Title: COX7B Cytochrome c oxidase subunit 7B, mitochondrial, Bos taurus [P13183]

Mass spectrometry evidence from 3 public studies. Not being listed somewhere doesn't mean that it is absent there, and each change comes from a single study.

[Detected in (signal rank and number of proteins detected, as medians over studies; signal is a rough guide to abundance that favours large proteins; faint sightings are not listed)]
  granulosa cells  #1600 of 4100 (1 study)
  sperm  #1700 of 2500 (1 study)

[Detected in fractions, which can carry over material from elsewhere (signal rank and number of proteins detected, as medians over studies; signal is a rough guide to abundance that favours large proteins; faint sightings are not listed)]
  heart, mitochondria  #170 of 3500 (1 study)